Title: PRKAA1 (Acetyl-CoA carboxylase kinase), Equus caballus

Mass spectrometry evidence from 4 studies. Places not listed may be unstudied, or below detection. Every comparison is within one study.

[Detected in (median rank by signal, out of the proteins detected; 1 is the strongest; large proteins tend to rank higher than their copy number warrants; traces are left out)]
deep digital flexor tendon  rank 1300 of 3900 (1 study)
common digital extensor tendon  rank 1400 of 3800 (1 study)
articular cartilage  rank 1300 of 3000 (1 study)
superficial digital flexor tendon  rank 1600 of 4600 (1 study)
myofibroblasts  rank 1800 of 3200 (1 study)
right atrium  rank 2200 of 4800 (1 study)
left atrium  rank 2300 of 4500 (1 study)
right ventricle  rank 2300 of 4600 (1 study)
left ventricle  rank 2400 of 4500 (1 study)